**NCU00169 Translocation complex component in Neurospora crassa**

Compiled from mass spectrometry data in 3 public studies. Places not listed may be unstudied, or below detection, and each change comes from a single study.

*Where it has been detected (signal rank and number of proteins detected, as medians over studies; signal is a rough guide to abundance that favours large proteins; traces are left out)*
- mycelium — no. 680 of 3600 (1 study)
- conidia — no. 910 of 3600 (1 study)
- cultured cells — no. 1200 of 3200 (2 studies, 1100 to 1300)